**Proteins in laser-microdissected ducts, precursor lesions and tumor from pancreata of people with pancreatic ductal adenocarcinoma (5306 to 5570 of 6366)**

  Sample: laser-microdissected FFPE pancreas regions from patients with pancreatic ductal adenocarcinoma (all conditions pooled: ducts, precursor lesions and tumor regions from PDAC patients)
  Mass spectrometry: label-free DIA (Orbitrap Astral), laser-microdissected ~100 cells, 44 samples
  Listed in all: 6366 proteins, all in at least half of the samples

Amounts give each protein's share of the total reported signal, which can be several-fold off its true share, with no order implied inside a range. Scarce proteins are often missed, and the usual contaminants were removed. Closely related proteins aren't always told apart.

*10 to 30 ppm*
  AASS
  ABHD17B
  ADA
  AFF4
  AKAP10
  ALG8
  AMACR
  ANAPC2
  ANKMY2
  ANLN
  AP3M2
  APOL1
  APTX
  ARHGAP27
  ARHGAP29
  ARHGEF17
  ARL5A
  ARL6IP6
  ARMC6
  ATP7A
  ATR
  B3GNT3
  BLOC1S5
  BMP2K
  BOLA3
  BRMS1
  BSPRY
  C12orf57
  C1QTNF5
  C2orf49
  C6orf47
  C8A
  CAMSAP2
  CBX8
  CCDC186
  CDC123
  CDH6
  CDKAL1
  CES2
  CIAO2A
  CLEC16A
  CLIC5
  CLIC6
  CMTM4
  CPNE2
  CST4
  DAGLB
  DCBLD2
  DDHD2
  DDX60L
  DENND1A
  DHRSX
  DHTKD1
  DHX35
  DICER1
  DIS3L2
  DMKN
  DNAAF10
  DNAJC16
  DOCK8
  DPCD
  DPEP1
  DTNB
  DUS3L
  DYNC2H1
  EIF4ENIF1
  EMC10
  ENTPD6
  ERCC5
  ERGIC2
  ESS2
  F5
  FABP3
  FAM120C
  FBRSL1
  FBXO3
  FBXO38
  FNDC1
  FOSL2
  GATB
  GGT7
  GLMN
  GMIP
  GNAO1
  GRB10
  GTPBP6
  GUF1
  HEATR5A
  HMGN4
  HSD17B7
  HYCC1
  HYPK
  IFT122
  IFT88
  INA
  INPP5F
  IPO13
  IREB2
  IRS1
  IRS2
  ITGAM
  ITIH5
  KCMF1
  KCNJ15
  KLHL36
  LDHD
  LDLRAP1
  LIPA
  LPIN3
  LRP10
  MACO1
  MAP2K4
  MAPK7
  MCAT
  MCM3AP
  MFSD6
  MGAT4B
  MPP7
  MRPL27
  MTMR1
  MTMR12
  MTUS1
  MYH11
  MYL6B
  NEDD1
  NIP7
  NOL10
  NR3C1
  NSRP1
  NSUN4
  OPA3
  OTUD7B
  PATJ
  PCID2
  PGK2
  PHC3
  PHF3
  PI4K2B
  PI4KB
  PIEZO1
  PIGO
  PIGU
  PLAU
  PLBD2
  PLD2
  POLD3
  POLR2M
  PPCDC
  PPP1R14A
  PRR15
  PTGS1
  RAPGEF6
  RASAL1
  RCCD1
  RETREG2
  RFLNA
  RIF1
  RNF149
  RNF181
  RNGTT
  RPP38
  RPS6KB1
  RRM2
  RRP7A
  RSRC2
  S100P
  SBF2
  SCD5
  SCRN3
  SDE2
  SDR39U1
  SENP1
  SERPINB2
  SETD1A
  SGPP1
  SH3BP1
  SH3D19
  SH3PXD2A
  SLC16A7
  SLX9
  SMARCAL1
  SMC5
  SMN1
  SNX30
  SP3
  SPAST
  ST6GALNAC1
  STARD7
  SYNGR1
  SYNJ1
  SYTL2
  TAPBPL
  TBC1D2
  TBP
  TDRD7
  THOC7
  TMCO3
  TMEM135
  TMEM238
  TNFAIP8
  TOR2A
  TRMT61A
  TRMU
  TTC33
  TTC39A
  UBAP2
  UBFD1
  UNC13D
  UPF3B
  URM1
  USP3
  VMAC
  VPS41
  VRK2
  VRK3
  WDHD1
  WDR24
  WEE1
  YOD1
  ZDHHC6
  ZFC3H1
  ZMIZ1
  ZMYND11
  ZNF521
  ZNFX1

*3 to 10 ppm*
  AFG2B
  AGAP2
  ALDH3A1
  APOC2
  ATG13
  ATG2A
  AZU1
  B3GALT6
  CCDC51
  DPP8
  FOXRED1
  GRN
  IGHV2-70D
  IL1RAP
  KAT8
  KIRREL1
  LGALSL
  LONP2
  LRCH3
  MAEA
  MED11
  MGAT3
  MIEF1
  MMGT1
  MRPL34
  MRTFB
  NFRKB
  NTHL1
  OSBPL7
  POLR1F
  RNASEL
  SMG5
  TAF5
  THTPA
  TNK1
  TRIM32
  TTC39B
  URGCP
  YIPF3
  ZNF579